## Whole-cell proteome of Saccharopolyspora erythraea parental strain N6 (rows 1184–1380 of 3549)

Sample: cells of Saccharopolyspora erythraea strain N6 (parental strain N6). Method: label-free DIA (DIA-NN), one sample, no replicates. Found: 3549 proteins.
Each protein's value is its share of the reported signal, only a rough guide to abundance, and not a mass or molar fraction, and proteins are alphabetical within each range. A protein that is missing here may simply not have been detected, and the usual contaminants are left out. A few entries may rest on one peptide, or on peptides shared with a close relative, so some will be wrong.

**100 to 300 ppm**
accD1 – Propionyl_CoA carboxylase, beta subunit OtherID_A0ABN1DAJ3_gene_GCM10009533_42230 [A4FQ75]
argR – Arginine repressor [A0ABP3PID0]
aroK – Shikimate kinase OtherID_A4FBE7_gene_aroK [A0ABN1CKQ7]
coaX – Type III pantothenate kinase OtherID_A4F6T2_gene_coaX [A0ABP3PCC0]
cobB – Hydrogenobyrinate a,c_diamide synthase OtherID_A4FM70_gene_cobB [A0ABP3LUL7]
cysH – Adenosine 5_phosphosulfate reductase OtherID_A4F9S2_gene_cysH [A0ABN1BZX8]
dapF – Diaminopimelate epimerase OtherID_A4FAJ6_gene_dapF [A0ABP3MSY9]
dnaA – Chromosomal replication initiator protein DnaA OtherID_A4F5N2_gene_dnaA [A0ABP3NAH1]
GCM10009533_01100 – IclR family transcriptional regulator [A0ABP3LW72]
GCM10009533_01710 – DUF3558 domain_containing protein OtherID_A4FMI1_gene_SACE_6083 [A0ABN1BVR8]
GCM10009533_03950 – Allophanate hydrolase subunit 1 OtherID_A4F9Z8_gene_alpH [A0ABP3LYI6]
GCM10009533_04490 – HTH arsR_type domain_containing protein OtherID_A4F9U6_gene_SACE_1499 [A0ABN1BZH4]
GCM10009533_09050 – Nickel import system ATP_binding protein NikD OtherID_A4FLP6_gene_SACE_5787 [A0ABN1C5U1]
GCM10009533_09200 – L_aspartate oxidase OtherID_A4FLR1_gene_nadB [A0ABP3M3L8]
GCM10009533_09230 – DUF8017 domain_containing protein OtherID_A4FLR5_gene_SACE_5806 [A0ABP3M3N3]
GCM10009533_09880 – Transglutaminase_like domain_containing protein [A0ABN1C6V8]
GCM10009533_11980 – DUF5313 domain_containing protein [A0ABP3M7B0]
GCM10009533_17020 – Protein kinase domain_containing protein OtherID_A4FAW6_gene_SACE_1879 [A0ABN1CGR3]
GCM10009533_18520 – D_2_hydroxyacid dehydrogenase OtherID_A4FG68_gene_SACE_3772 [A0ABN1CIE0]
GCM10009533_21490 – Serine hydrolase domain_containing protein OtherID_A4FBU3_gene_SACE_2212 [A0ABN1CM97]
GCM10009533_21500 – Nucleotidyltransferase domain_containing protein OtherID_A4FBU4_gene_SACE_2213 [A0ABN1CMC9]
GCM10009533_23790 – Response regulator transcription factor OtherID_A4FP85_gene_SACE_6694 [A0ABN1CQG9]
GCM10009533_23910 – Chorismate mutase OtherID_A4FP74_gene_SACE_6683 [A0ABP3MNF7]
GCM10009533_27180 – Glycoside hydrolase family 13 protein OtherID_A4FAB2_gene_aglA [A0ABN1CUE5]
GCM10009533_27970 – Glutamate ABC transporter substrate_binding protein OtherID_A4FAI8_gene_gluB1 [A0ABN1CWG6]
GCM10009533_28190 – Ppx_GppA phosphatase family protein OtherID_A4FQ01_gene_ppx1 [A0ABP3MX38]
GCM10009533_29870 – SurA_like protein OtherID_A4F7Z9_gene_SACE_0833 [A0ABN1CXE1]
GCM10009533_29950 – DUF501 domain_containing protein OtherID_A4F806_gene_SACE_0840 [A0ABN1CY79]
GCM10009533_33500 – Response regulator transcription factor OtherID_A4FQU5_gene_SACE_7262 [A0ABN1D213]
GCM10009533_33710 – Oxidoreductase OtherID_A4FQW6_gene_SACE_7283 [A0ABN1D1M0]
GCM10009533_34110 – ESAT_6 protein secretion system EspG family protein OtherID_A4F8P5_gene_SACE_1088 [A0ABN1D3E9]
GCM10009533_34730 – histidine kinase OtherID_A4F8V2_gene_SACE_1149 [A0ABN1D3I2]
GCM10009533_35600 – Bacterial proteasome activator [A0ABP3N1M4]
GCM10009533_38790 – PhzF family phenazine biosynthesis protein OtherID_A4F798_gene_SACE_0577 [A0ABN1D6Q8]
GCM10009533_43550 – RecB family exonuclease OtherID_A4FBX2_gene_SACE_2242 [A0ABP3NAB3]
GCM10009533_44460 – IclR family transcriptional regulator OtherID_A4FDK2_gene_iclR [A0ABP3NBS0]
GCM10009533_46280 – HAD family phosphatase OtherID_A4FQJ6_gene_SACE_7163 [A0ABN1DF15]
GCM10009533_46640 – Sterol carrier family protein OtherID_A4FQG0_gene_SACE_7127 [A0ABN1DFI6]
GCM10009533_48160 – Glycerol operon regulatory protein OtherID_A4FL69_gene_SACE_5608 [A0ABN1DH81]
GCM10009533_49600 – DUF4178 domain_containing protein OtherID_A4F6Y4_gene_SACE_0460 [A0ABN1DIT6]
GCM10009533_50180 – Cysteine desulfurase_like protein OtherID_A4FAN8_gene_csd [A0ABP3NHY9]
GCM10009533_51940 – LLM class flavin_dependent oxidoreductase [A0ABN1DLR6]
GCM10009533_52780 – Acetyl_CoA C_acetyltransferase OtherID_A4FQY7_gene_SACE_7304 [A0ABN1DMP7]
GCM10009533_53240 – Aminoglycoside phosphotransferase domain_containing protein OtherID_A4FBC4_gene_SACE_2043 [A0ABP3NPV7]
GCM10009533_57190 – Thiamine ABC transporter substrate_binding protein OtherID_A4F8D8_gene_SACE_0981 [A0ABN1DSW4]
GCM10009533_58220 – Amino acid permease OtherID_A4FKN5_gene_SACE_5372 [A0ABN1DU68]
GCM10009533_58590 – 3_phosphate_5_hydroxy nucleic acid ligase OtherID_A4FFP5_gene_SACE_3596 [A0ABN1DUK0]
GCM10009533_63170 – DinB family protein OtherID_A4F7I5_gene_SACE_0665 [A0ABP3NZ51]
GCM10009533_64250 – WXG100 family type VII secretion target OtherID_A4F5W7_gene_SACE_0088 [A0ABN1E2R2]
GCM10009533_64310 – Aldo_keto reductase OtherID_A4F5X3_gene_SACE_0094 [A0ABN1E2Q5]
GCM10009533_65860 – Heparinase II_III_like protein OtherID_A4FJ72_gene_SACE_4832 [A0ABP3P3B7]
GCM10009533_66810 – DUF917 domain_containing protein OtherID_A4FIC2_gene_SACE_4528 [A0ABN1E6V8]
GCM10009533_67310 – ABC transporter ATP_binding protein OtherID_A4F6T7_gene_fepC [A0ABN1E7N0]
GCM10009533_67660 – SDR family NAD(P)_dependent oxidoreductase OtherID_A4F7L8_gene_SACE_0700 [A0ABN1E871]
GCM10009533_68390 – ParA family protein OtherID_A4FKA6_gene_SACE_5241 [A0ABP3PCW2]
GCM10009533_69510 – ABC transporter ATP_binding protein OtherID_A4F8F2_gene_SACE_0995 [A0ABP3P9R4]
GCM10009533_69520 – Sigma_E factor regulatory protein RseB domain_containing protein OtherID_A4F8F3_gene_SACE_0996 [A0ABN1EBM9]
hisE – Phosphoribosyl_ATP pyrophosphatase OtherID_A4FBW7_gene_hisE [A0ABP3NAC9]
hutH – Histidine ammonia_lyase OtherID_A4FNF2_gene_hutH [A0ABP3MZ76]
ispD – 2_C_methyl_D_erythritol 4_phosphate cytidylyltransferase OtherID_A4F6W3_gene_ispD [A0ABN1DIK9]
leuD – 3_isopropylmalate dehydratase small subunit OtherID_A4FMP1_gene_leuD [A0ABP3LSJ6]
miaB – tRNA_2_methylthio_N(6)_dimethylallyladenosine synthase OtherID_A4FAJ1_gene_miaB [A0ABP3MVK4]
murB – UDP_N_acetylenolpyruvoylglucosamine reductase OtherID_A4FQ15_gene_murB [A0ABP3N9R6]
nadD – Probable nicotinate_nucleotide adenylyltransferase [A0ABN1C0K3]
nth – Endonuclease III [A0ABP3NGG8]
recF – DNA replication and repair protein RecF OtherID_A4F5N5_gene_recF [A0ABN1DA39]
SACE_0834 – Transcriptional regulator, MazG family [A4F800]
SACE_0915 – Protein PhoH2 [A4F874]
SACE_1160 – Carbon monoxide dehydrogenase, medium chain [A4F8W3]
scpB – Segregation and condensation protein B [A4FKA3]
thiE – Thiamine_phosphate synthase OtherID_A4F727_gene_thiE [A0ABP3P9E5]
thiG – Thiazole synthase OtherID_A4F730_gene_thiG [A0ABN1EB25]
whiA – Probable cell division protein WhiA [A0ABN1CLF2]

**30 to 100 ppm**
allB – allantoinase OtherID_A4FPB8_gene_SACE_6727 [A0ABP3MRG5]
allR – Allantoin degradation transcriptional regulator AllR OtherID_A4FPE8_gene_SACE_6757 [A0ABN1CPN2]
bla – Beta_lactamase OtherID_A4F9H1_gene_penA_blaA [A0ABN1C1U6]
bluB – 5,6_dimethylbenzimidazole synthase OtherID_A4F7R7_gene_SACE_0750 [A0ABP3P1W1]
cbiD – Cobalt_precorrin_5B C(1)_methyltransferase OtherID_A4FM57_gene_cbiD [A0ABP3LUQ0]
cobD – Cobalamin biosynthesis protein CobD OtherID_A4FA21_gene_cobD [A0ABN1BYX7]
cutS – histidine kinase [A4FAQ8]
ermE – rRNA adenine N-6-methyltransferase [P07287]
fahA_2 – fumarylacetoacetase OtherID_A4F615_gene_fahA [A0ABP3P1L8]
folB – 7,8_dihydroneopterin aldolase OtherID_A4F6S3_gene_folX [A0ABN1E9M7]
folK – 2_amino_4_hydroxy_6_hydroxymethyldihydropteridine diphosphokinase [A4F6S4]
ftsW2 – Cell division protein OtherID_A0ABN1E673_gene_GCM10009533_66430 [A4F5S6]
gatC – Aspartyl_glutamyl_tRNA(Asn_Gln) amidotransferase subunit C OtherID_A4FMS2_gene_gatC [A0ABP3LSJ8]
GCM10009533_00080 – DUF3558 domain_containing protein OtherID_A4FMZ3_gene_SACE_6245 [A0ABN1BU47]
GCM10009533_00250 – ATP_binding cassette domain_containing protein OtherID_A4FMX6_gene_SACE_6228 [A0ABN1BU85]
GCM10009533_01980 – Amidohydrolase family protein [A0ABN1BY69]
GCM10009533_02340 – Helix_turn_helix domain_containing protein OtherID_A4FMB9_gene_SACE_6020 [A0ABP3LUL8]
GCM10009533_02850 – D_isomer specific 2_hydroxyacid dehydrogenase family protein OtherID_A4FM79_gene_SACE_5972 [A0ABP3LUY8]
GCM10009533_03200 – VOC family protein OtherID_A4FM45_gene_SACE_5937 [A0ABP3LUW8]
GCM10009533_03270 – DUF4439 domain_containing protein OtherID_A4FM38_gene_SACE_5930 [A0ABN1BXU8]
GCM10009533_03420 – Transporter substrate_binding domain_containing protein OtherID_A4FA50_gene_pheC [A0ABP3LZA9]
GCM10009533_03440 – Glutathione S_transferase C_terminal domain_containing protein OtherID_A4FA48_gene_SACE_1603 [A0ABP3LVA2]
GCM10009533_03830 – PD_(D_E)XK family protein DUF4420 [A0ABN1BYS5]
GCM10009533_04470 – YdcF family protein OtherID_A4F9U8_gene_SACE_1501 [A0ABN1BZV3]
GCM10009533_04630 – Hemolysin family protein OtherID_A4F9T2_gene_SACE_1485 [A0ABP3LYZ2]
GCM10009533_05020 – HTH cro_C1_type domain_containing protein OtherID_A4F9P5_gene_SACE_1448 [A0ABP3LXR8]
GCM10009533_05480 – N_acetyltransferase domain_containing protein OtherID_A4F9J9_gene_SACE_1402 [A0ABN1C113]
GCM10009533_05790 – DUF1963 domain_containing protein OtherID_A4F9G7_gene_SACE_1370 [A0ABP3LYR3]
GCM10009533_08410 – SnoaL_like polyketide cyclase OtherID_A4FLI3_gene_SACE_5723 [A0ABN1C666]
GCM10009533_10430 – DUF503 domain_containing protein OtherID_A4FM33_gene_SACE_5925 [A0ABP3M5B8]
GCM10009533_10530 – Fe2OG dioxygenase domain_containing protein OtherID_A4FEG2_gene_SACE_3160 [A0ABP3M8W0]
GCM10009533_12760 – MBL fold metallo_hydrolase OtherID_A4FGT6_gene_SACE_3990 [A0ABN1CAR3]
GCM10009533_14020 – FAD_linked oxidase C_terminal domain_containing protein OtherID_A4FGG6_gene_glcD2 [A0ABP3MCC8]
GCM10009533_14030 – Uncharacterized protein [A0ABP3MCA3]
GCM10009533_14240 – Propionyl_CoA synthetase OtherID_A4FGE4_gene_SACE_3848 [A0ABN1CCG5]
GCM10009533_14600 – Nudix hydrolase domain_containing protein OtherID_A4FGA9_gene_SACE_3813 [A0ABN1CCZ8]
GCM10009533_17100 – thioredoxin_dependent peroxiredoxin OtherID_A4FAX4_gene_bcpB [A0ABN1CHC1]
GCM10009533_17270 – GAF and ANTAR domain_containing protein OtherID_A4FAY9_gene_SACE_1903 [A0ABN1CGI2]
GCM10009533_17710 – Zn_dependent alcohol dehydrogenase OtherID_A4FB32_gene_SACE_1946 [A0ABN1CH17]
GCM10009533_18320 – Methyltransferase domain_containing protein OtherID_A4FG88_gene_SACE_3792 [A0ABP3MG09]
GCM10009533_18600 – LCP family protein OtherID_A4FG61_gene_SACE_3765 [A0ABN1CID4]
GCM10009533_21070 – SalK OtherID_A4FBQ0_gene_SACE_2169 [A0ABN1CLU2]
GCM10009533_25700 – DeoR_GlpR family DNA_binding transcription regulator OtherID_A4FK87_gene_SACE_5221 [A0ABN1CSU5]
GCM10009533_26100 – SAM_dependent methyltransferase OtherID_A4FK46_gene_SACE_5177 [A0ABP3MU54]
GCM10009533_26180 – Amino acid permease OtherID_A4FK39_gene_ansP [A0ABN1CU44]
GCM10009533_28960 – Amidinotransferase OtherID_A4FPS4_gene_SACE_6885 [A0ABN1CWD9]
GCM10009533_29730 – Acyl_CoA desaturase OtherID_A4F7Y5_gene_SACE_0819 [A0ABN1CYA3]
GCM10009533_31420 – Bis_aminopropyl spermidine synthase family protein OtherID_A4FNF8_gene_SACE_6413 [A0ABN1CZ05]
GCM10009533_32720 – SigE family RNA polymerase sigma factor OtherID_A4FQL5_gene_SACE_7182 [A0ABP3MZ15]
GCM10009533_33390 – ABC transporter ATP_binding protein [A0ABN1D2W8]
GCM10009533_33470 – ABC transporter permease OtherID_A4FQU2_gene_SACE_7259 [A0ABP3N307]
GCM10009533_34040 – Potassium channel family protein OtherID_A4F8N8_gene_SACE_1081 [A0ABP3N3Y0]
GCM10009533_34750 – DUF742 domain_containing protein OtherID_A4F8V4_gene_cvnC9 [A0ABN1D2U9]
GCM10009533_35170 – Cof_type HAD_IIB family hydrolase OtherID_A4F639_gene_SACE_0161 [A0ABN1D380]
GCM10009533_35260 – DUF5753 domain_containing protein OtherID_A4F648_gene_SACE_0170 [A0ABN1D3B6]
GCM10009533_36060 – HTH gntR_type domain_containing protein [A0ABN1D3Z1]
GCM10009533_36580 – Rhodanese_like domain_containing protein [A0ABP3N6B7]
GCM10009533_36600 – Metal_sensitive transcriptional regulator OtherID_A4FCF1_gene_SACE_2428 [A0ABP3N2R4]
GCM10009533_37670 – DinB family protein OtherID_A4FNV6_gene_SACE_6563 [A0ABN1D5T3]
GCM10009533_37980 – Amidohydrolase [A0ABN1D5Y2]
GCM10009533_38620 – DUF742 domain_containing protein OtherID_A4F781_gene_SACE_0559 [A0ABN1D6R0]
GCM10009533_38700 – MoaD_ThiS family protein OtherID_A4F789_gene_moaD2 [A0ABN1D6M6]
GCM10009533_40670 – TetR_AcrR family transcriptional regulator [A0ABP3N6V1]
GCM10009533_41540 – acyl_CoA oxidase OtherID_A4FR53_gene_SACE_7372 [A0ABN1DA61]
GCM10009533_42530 – HTH gntR_type domain_containing protein [A0ABN1DAS6]
GCM10009533_42570 – HDIG domain_containing protein OtherID_A4FQ43_gene_SACE_7007 [A0ABP3N9D8]
GCM10009533_42770 – Alpha_beta hydrolase OtherID_A4FQ24_gene_SACE_6987 [A0ABP3N975]
GCM10009533_42780 – YbaK_EbsC family protein OtherID_A4FQ23_gene_SACE_6986 [A0ABP3NC54]
GCM10009533_43300 – GNAT family N_acetyltransferase OtherID_A4FBZ7_gene_SACE_2267 [A0ABP3NAS8]
GCM10009533_43370 – WYL domain_containing protein OtherID_A4FBZ0_gene_SACE_2260 [A0ABN1DD00]
GCM10009533_43380 – WYL domain_containing protein OtherID_A4FBY9_gene_SACE_2259 [A0ABN1DBU1]
GCM10009533_43610 – homoserine dehydrogenase OtherID_A4FBW6_gene_SACE_2236 [A0ABN1DC29]
GCM10009533_44210 – Glutathione S_transferase C_terminal domain_containing protein [A0ABN1DCT8]
GCM10009533_46310 – DUF5642 domain_containing protein OtherID_A4FQJ3_gene_SACE_7160 [A0ABP3NEC5]
GCM10009533_46330 – TetR family transcriptional regulator OtherID_A4FQJ1_gene_SACE_7158 [A0ABN1DFG0]
GCM10009533_49530 – Zinc_manganese transport system substrate_binding protein OtherID_A4F6X7_gene_SACE_0453 [A0ABP3NLB6]
GCM10009533_49880 – ADP_ribosylglycohydrolase family protein OtherID_A4F712_gene_draG [A0ABP3NKL3]
GCM10009533_49980 – Response regulator transcription factor OtherID_A4FAQ7_gene_SACE_1817 [A0ABN1DJA9]
GCM10009533_50010 – TRAM domain_containing protein OtherID_A4FAQ4_gene_SACE_1814 [A0ABN1DJI6]
GCM10009533_50200 – DEAD_DEAH box helicase OtherID_A4FAN6_gene_SACE_1795 [A0ABP3NLZ5]
GCM10009533_50470 – Maleylpyruvate isomerase family mycothiol_dependent enzyme OtherID_A4FAK9_gene_SACE_1767 [A0ABN1DKU6]
GCM10009533_50940 – DNA polymerase III subunit delta OtherID_A4F6Q3_gene_holB [A0ABN1DKL7]
GCM10009533_51260 – IclR family transcriptional regulator OtherID_A4FDD2_gene_SACE_2776 [A0ABN1DKZ9]
GCM10009533_51430 – p_hydroxycinnamoyl CoA hydratase_lyase OtherID_A4FDF0_gene_SACE_2794 [A0ABN1DN18]
GCM10009533_53510 – Sugar ABC transporter ATP_binding protein OtherID_A4FLC0_gene_SACE_5659 [A0ABN1DNF2]
GCM10009533_53860 – SRPBCC family protein OtherID_A4FLF4_gene_SACE_5694 [A0ABN1DNT5]
GCM10009533_55420 – HTH tetR_type domain_containing protein [A0ABN1DQQ7]
GCM10009533_56640 – Phosphoglucose isomerase_like protein OtherID_A4FNK2_gene_SACE_6458 [A0ABN1DSV9]
GCM10009533_58480 – GNAT family N_acetyltransferase OtherID_A4FFQ8_gene_SACE_3609 [A0ABN1DUM1]
GCM10009533_58680 – Lipoprotein OtherID_A4FFN7_gene_SACE_3588 [A0ABP3NX96]
GCM10009533_60740 – Clumping factor B OtherID_A4F5Z9_gene_clfB [A0ABN1DYY4]
GCM10009533_62930 – General stress protein 17M_like domain_containing protein OtherID_A4F8K1_gene_SACE_1044 [A0ABN1E0G8]
GCM10009533_63120 – FAD_binding oxidoreductase OtherID_A4F7I0_gene_SACE_0660 [A0ABP3P5K2]
GCM10009533_64270 – DNA_binding protein YbaB OtherID_A4F5W9_gene_SACE_0090 [A0ABN1E2N2]
GCM10009533_65130 – DeoR_GlpR family DNA_binding transcription regulator OtherID_A4F7T0_gene_SACE_0763 [A0ABP3P8T7]
GCM10009533_67530 – DUF485 domain_containing protein [A0ABN1E802]
GCM10009533_68350 – Glycosyl hydrolase family 13 catalytic domain_containing protein OtherID_A4F9C8_gene_SACE_1330 [A0ABN1E9J9]
GCM10009533_68610 – GNAT family protein OtherID_A4FKK5_gene_SACE_5342 [A0ABP3P840]
GCM10009533_69110 – AAA family ATPase OtherID_A4F741_gene_SACE_0519 [A0ABP3PBP5]
GCM10009533_69410 – DUF3558 domain_containing protein OtherID_A4F8E2_gene_SACE_0985 [A0ABN1ED49]
GCM10009533_69740 – Nitroreductase OtherID_A4FNP8_gene_SACE_6504 [A0ABN1EC65]
GCM10009533_70040 – Thioesterase domain_containing protein OtherID_A4FCX8_gene_SACE_2618 [A0ABN1EE43]
ilvD_2 – Dihydroxy_acid dehydratase OtherID_A4F978_gene_ilvD [A0ABP3NKC6]
manA – mannose_6_phosphate isomerase [A0ABP3NRB7]
mdo – NDMA_dependent methanol dehydrogenase OtherID_A4FCB1_gene_SACE_2386 [A0ABN1D575]
mfd – Transcription_repair_coupling factor [A4F7Z2]
mmpR5 – Siderophore transport transcriptional regulator MmpR5 OtherID_A4FBP8_gene_SACE_2167 [A0ABP3MNA7]
mmsB – 3_hydroxyisobutyrate dehydrogenase [A4F9Q6]
nuoF – NADH_quinone oxidoreductase subunit F [A4FPT6]
nuoH – NADH_quinone oxidoreductase subunit H OtherID_A4FPT4_gene_nuoH [A0ABP3MU96]
nuoI – NADH_quinone oxidoreductase subunit I OtherID_A4FPT3_gene_nuoI [A0ABN1CW69]
nuoL – NADH dehydrogenase I chain L OtherID_A0ABP3MX28_gene_nuoL [A4FPT0]
pknB_1 – non_specific serine_threonine protein kinase [A0ABP3MV61]
ribG – Riboflavin biosynthesis protein RibD [A4FBK2]
rocD – ornithine aminotransferase OtherID_A4FAW2_gene_rocD [A0ABP3MDS0]
rraA – 4_hydroxy_4_methyl_2_oxoglutarate aldolase OtherID_A4FBN0_gene_SACE_2149 [A0ABN1CN62]
ruvC – Crossover junction endodeoxyribonuclease RuvC OtherID_A4FBA6_gene_ruvC [A0ABN1DN07]
SACE_0207 – Daunorubicin resistance ABC transporter ATPase subunit [A4F685]
SACE_1462 – Barstar (barnase inhibitor) domain_containing protein OtherID_Q6UB14_gene_GCM10009533_04870 [A4F9Q9]
SACE_1690 – RNA_binding protein with PIN domain [A4FAD4]
SACE_1742 – Putative S-adenosyl-L-methionine-dependent methyltransferase SACE_1742 [A4FAI5]
SACE_3504 – Acyl_CoA dehydrogenase_like [A4FFF3]
SACE_6188 – cysteine desulfurase OtherID_A0ABN1BUE4_gene_GCM10009533_00660 [A4FMT6]
tenA – Aminopyrimidine aminohydrolase OtherID_A4F996_gene_SACE_1298 [A0ABN1DLY4]